Polar metabolites of whole 5-day zebrafish larvae (Danio rerio), HILIC positive ion mode

Pools of wild-type zebrafish larvae were exposed to the vehicle DMSO in their embryo medium from 4 to 5 days post-fertilisation. Whole larvae were then extracted with cold 80% methanol, and the polar extract was analysed by hydrophilic interaction chromatography and high-resolution mass spectrometry in positive ion mode. These larvae are the untreated reference for a study of a small molecule that binds the kinase MNK2 and promotes pancreatic beta-cell regeneration.

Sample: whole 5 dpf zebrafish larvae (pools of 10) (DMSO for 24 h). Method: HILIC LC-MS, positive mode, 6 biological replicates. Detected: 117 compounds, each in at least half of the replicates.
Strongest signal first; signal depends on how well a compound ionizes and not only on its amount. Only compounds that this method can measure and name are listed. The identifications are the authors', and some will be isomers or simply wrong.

Creatine
Betaine
Choline
Phenylalanine
Guanine
Histidine
Carnitine
3-Ureidoisobutyric acid or Glycylsarcosine
Glutamine
Phosphocholine
N-Acetyl-3-aminopropanal or Proline
Tyrosine
Glycerophosphocholine
Creatinine
CAR 2:0
Methionine
Acetylcholine or gamma-Butyrobetaine
Alanine
Ureidopropionic acid or Glycylglycine
Asparagine
Serine
Adenosine
Threonine
CAR 3:0
Glycine
Nicotinamide
CAR 16:0
Alanylleucine
Dimethylglycine
CAR 4:0
Glutathione disulfide
Adenine
CAR 18:1
N-Ribosylnicotinamide
N6,N6,N6-Trimethyllysine
5'-Methylthioadenosine
Benzoic acid
Methylimidazoleacetic acid
Citrulline
Spermidine dialdehyde
NAD+
Cytosine
Ornithine
3-Hydroxyisovalerylcarnitine
Anthranilic acid
Urocanic acid
2-Aminoacrylic acid
Glutathione
Sarcosine
CAR 18:0
CAR 18:2
N2-Acetylornithine
CAR 4:0;OH
Mevalonic acid
13'-Carboxy-gamma-tocopherol
CAR 16:1
CAR 5:1
CMP-N-acetylneuraminic acid
Glycylleucine
CAR 8:1
CAR 14:0
Dihydrothymine
5-Guanidino-2-oxopentanoic acid
CAR 14:1
Pyridoxal
2'-Deoxycytidine
Dopaminochrome
CAR 17:0
S-Adenosylmethionine
CDP-choline
Biotin
S-Adenosylhomocysteine
CAR 8:0
Glutarylcarnitine
Riboflavin
CAR 18:3
CDP-ethanolamine
D-Alanyl-D-alanine
NADP+
Thymine or Imidazoleacetic acid
Sphingosine or 3-Ketosphinganine
N-Acetylneuraminic acid
Phenylacetaldehyde
2-Keto-4-methylthiobutyric acid
CAR 12:0
CAR 15:0
Histamine
CAR 16:1;OH
N-Methylethanolamine phosphate
Glycylproline or Prolylglycine
CAR 10:0
Succinylcarnitine
Kynurenine or Formyl-5-hydroxykynurenamine
Phenethylamine
Phosphodimethylethanolamine
Lysyl-proline
Salsolinol or N,N-Dimethyldopaminequinone
CAR 10:1
N-Glycolylneuraminic acid
12-HHT
3-Hydroxy-N6,N6,N6-trimethyllysine
CAR 16:0;OH
2-Deoxyribose
FAD
beta-Carboline
CMP-N-trimethyl-2-aminoethylphosphonate
N1,N12-Diacetylspermidine
Nicotinamide nucleotide
Bilirubin
4-Imidazolone-5-propanoic acid
Xanthosine
Man-beta1-4-GlcNAc
4-Trimethylammoniobutanal
Cysteinylglycine
Homocysteine; found in 4 of 6
5-Aminoimidazole ribotide; found in 4 of 6
1-Methylnicotinamide

Creatine and betaine lead the list, followed by choline, consistent with muscle-rich whole larvae that rely on creatine as an energy buffer and on betaine and choline as osmolytes and methyl donors. Free carnitine, acetylcarnitine and many longer acylcarnitines are also detected, reflecting active fatty-acid oxidation. Several entries are isobaric alternatives, such as 'N-Acetyl-3-aminopropanal or Proline', which the method cannot tell apart.